**cDNA FLJ58174, highly similar to WW domain-binding protein 11 (B4DMD3), Homo sapiens**

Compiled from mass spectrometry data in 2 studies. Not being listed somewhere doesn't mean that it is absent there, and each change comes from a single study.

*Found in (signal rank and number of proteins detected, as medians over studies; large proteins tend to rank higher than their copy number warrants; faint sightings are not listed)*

gingival fibroblasts (Homo sapiens with Human alphaherpesvirus 1); rank 3300 of 5200 (1 study)

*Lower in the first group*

human induced pluripotent stem cells undergoing hepatogenic differentiation | day 12 of hepatogenic differentiation vs day 0 undifferentiated | 2.2x (n=4)
human induced pluripotent stem cells undergoing hepatogenic differentiation | day 12 of HC3X differentiation vs day 0 undifferentiated | 3x (n=4)
human induced pluripotent stem cells undergoing hepatogenic differentiation | day 20 of HC3X differentiation vs day 0 undifferentiated | 3.4x (n=4)